## Small molecules identified in mouse serum from a prebiotic and antibiotic feeding study

Serum was collected from mice that had been fed a prebiotic for three weeks or given a three-day course of antibiotics, along with other animals from the same study, and all conditions are considered together here. Prebiotics are fermentable fibres that feed gut bacteria, while antibiotics deplete them, so both can alter the microbial metabolites that reach the blood. Compounds were named by matching their fragment spectra against reference libraries after liquid chromatography–tandem mass spectrometry.

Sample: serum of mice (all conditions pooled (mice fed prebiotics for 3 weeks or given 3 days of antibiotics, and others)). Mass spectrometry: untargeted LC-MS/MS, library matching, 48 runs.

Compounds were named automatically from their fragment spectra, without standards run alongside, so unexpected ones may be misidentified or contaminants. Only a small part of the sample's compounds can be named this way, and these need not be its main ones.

| molecule | runs identified in |
| --- | --- |
| Citrulline | 48/48 |
| Glu-Tyr | 48/48 |
| Glutamine | 48/48 |
| Indolelactic acid | 48/48 |
| Kynurenine | 48/48 |
| Methionine | 48/48 |
| Pantothenic acid | 48/48 |
| Arginine | 47/48 |
| Citric acid | 47/48 |
| N-Acetyltryptophan | 46/48 |
| N-Acetylphenylalanine | 45/48 |
| N-Formylkynurenine | 45/48 |
| gamma-Glutamylmethionine | 42/48 |
| Tyrosine | 41/48 |
| Histidine | 40/48 |
| Thymine | 40/48 |
| Choline | 35/48 |
| gamma-Glutamylalanine | 35/48 |
| pyroGlu-Pro | 35/48 |
| Capryloylglycine | 34/48 |
| Uric acid | 32/48 |
| Acetylcitrulline | 31/48 |
| Spermine | 31/48 |
| Spermidine | 28/48 |
| Pseudouridine | 25/48 |
| 4-Guanidinobutanoic acid | 24/48 |
| 3,4-Dimethyl-5-pentyl-2-furanpropanoic acid | 23/48 |
| Urocanic acid | 22/48 |
| Biopterin | 20/48 |
| Glycerophosphocholine | 19/48 |
| N6-Succinyladenosine | 18/48 |
| Cholic acid | 17/48 |
| Proline | 14/48 |
| N-Acetylglutamic acid | 11/48 |
| Thymidine | 11/48 |
| Phenylacetylcarnitine | 8/48 |
| gamma-Glutamylglutamic acid | 7/48 |
| Glutamic acid | 4/48 |
| N-Acetylhistidine | 4/48 |
| Riboflavin | 4/48 |
| Dihydrobiopterin | 3/48 |

Amino acids and their derivatives predominate, including the urea-cycle intermediates citrulline and arginine, several gamma-glutamyl dipeptides and the polyamines spermidine and spermine. Tryptophan metabolism is well represented through kynurenine, N-formylkynurenine and N-acetyltryptophan, alongside indolelactic acid, which gut bacteria can produce from tryptophan. Cholic acid, a primary bile acid, was identified in only part of the runs.